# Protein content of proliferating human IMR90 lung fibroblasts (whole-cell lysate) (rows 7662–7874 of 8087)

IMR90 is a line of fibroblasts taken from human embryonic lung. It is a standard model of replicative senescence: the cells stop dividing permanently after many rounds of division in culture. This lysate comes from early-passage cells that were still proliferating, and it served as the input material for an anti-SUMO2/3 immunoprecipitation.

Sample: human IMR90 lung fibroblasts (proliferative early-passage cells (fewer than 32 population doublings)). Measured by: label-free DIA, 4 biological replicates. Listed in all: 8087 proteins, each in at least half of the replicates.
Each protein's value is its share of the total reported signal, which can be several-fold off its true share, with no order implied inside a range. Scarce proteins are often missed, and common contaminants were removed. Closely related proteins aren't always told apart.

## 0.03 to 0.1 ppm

  ABCC3
  ABRAXAS1
  ACOX2
  ACSS1
  ADCY7
  AEBP2
  ANKRD26
  ANKRD34A
  ANKRD39
  APBA3
  ARHGEF10L
  ASB8
  ATXN1
  B3GNT9
  BARD1
  BCL3
  BEND3
  BORCS8
  C1RL
  C1S
  CAPN15
  CBARP
  CBX2
  CDC7
  CDH24
  CENATAC
  CENPU
  CEP128
  CEP152
  CETN3
  CHSY3
  CLK1
  CORIN
  CPT1C
  CRY1
  CYRIA
  DCAF4
  DDX60L
  DGCR6L
  DNAAF9
  DNAJB5
  DRAM1
  DRAM2
  DTX3
  E2F3
  EAF1
  EIF4EBP2
  ELF1
  ELK1
  ELL2
  EPC2
  ERICH5
  FAM133B
  FAM20C
  FAM234B
  FANCA
  FANCG
  FASTKD1
  FBRS
  FBXO28
  FUOM
  GGNBP2
  GRAMD1B
  GSDMC
  GTSE1
  HDDC3
  HIC1
  HIVEP2
  HOMER1
  ING1
  ING3
  INO80B
  INSR
  JADE1
  JADE2
  JMY
  KAT6A
  KCTD17
  KCTD18
  KDM2B
  KDM8
  KIAA0232
  KIAA1549
  KIAA1549L
  KLHDC10
  KMT2B
  KMT2C
  LBH
  LHFPL2
  LRIF1
  LRP8
  LTO1
  LYSMD1
  MAML1
  MAML2
  MAPK13
  MAST3
  MED19
  MED26
  MED31
  MEF2A
  MEX3A
  MIGA2
  MSL2
  MTFP1
  MTFR1
  MTG2
  MVB12B
  NAB1
  NAT9
  NCAM2
  NDRG4
  NDUFAF6
  NEIL2
  NEK4
  NGRN
  NUDT14
  OXNAD1
  PANK1
  PDE4B
  PDLIM3
  PFKFB4
  PHF10
  PHTF2
  PICK1
  PIK3IP1
  PIMREG
  PJA1
  PLEKHA8
  PLEKHG3
  PLEKHG4
  PLEKHH3
  POLR3H
  PRR16
  PTTG1
  PUS10
  RAB5IF
  RAD51
  RAD54B
  RASSF4
  RBM23
  RMND5B
  RNF146
  RNF216
  RNF26
  RNPEPL1
  RPP25
  SENP5
  SFT2D1
  SH3BGRL2
  SHQ1
  SIX4
  SLC25A38
  SLC35C2
  SLC35F5
  SLX4IP
  SMIM26
  SNAPC4
  SORL1
  SP110
  SP2
  SREBF2
  ST3GAL2
  STK26
  STK35
  STMN3
  SULF1
  TADA2B
  TAF5L
  TAPBPL
  TATDN3
  TBC1D14
  TBC1D16
  TBC1D25
  TIMM10B
  TINF2
  TMEM14B
  TMEM219
  TNKS
  TNRC6C
  TOX
  TRAF1
  TRDMT1
  TRERF1
  TRIM13
  TRMT10A
  TRMT61B
  TRPM7
  TSTD2
  TTC14
  TTC31
  TTC8
  TYMP
  TYSND1
  UBN1
  UMAD1
  USP1
  UVSSA
  VANGL2
  WDR25
  WDR89
  WTIP
  YAF2
  YJU2B
  ZCCHC24
  ZHX1
  ZNF316
  ZNF362
  ZNF511
  ZNF770
  ZNF791

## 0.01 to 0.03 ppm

  SETD1B
  ZDHHC6